Snap24 – Synaptosomal-associated protein, Drosophila melanogaster

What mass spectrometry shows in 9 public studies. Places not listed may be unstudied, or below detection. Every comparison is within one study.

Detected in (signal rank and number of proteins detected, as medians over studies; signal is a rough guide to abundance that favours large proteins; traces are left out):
- prepupa — no. 1300 of 6900 (1 study)
- head — no. 1400 of 5300 (3 studies, 1000 to 1500)
- whole body — no. 2200 of 4900 (2 studies, 2100 to 2400)
- larva — no. 2500 of 5100 (2 studies, 2100 to 2900)
- testis — no. 3000 of 5700 (1 study)
- S2R+ cells — no. 2900 of 4200 (1 study)

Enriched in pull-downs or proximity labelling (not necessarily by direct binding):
- cytosolic V5-TurboID vs lacZ without TurboID — NeutrAvidin pull-downs of biotinylated proteins from fat body of Drosophila melanogaster larvae 6 h after wing imaginal disc ablation — 13x (n=3)
- cytosolic V5-TurboID vs lacZ without TurboID — NeutrAvidin pull-downs of biotinylated proteins from fat body of non-ablated Drosophila melanogaster larvae, sampled at the 0 h time point — quantified only in cytosolic V5-TurboID (n=3)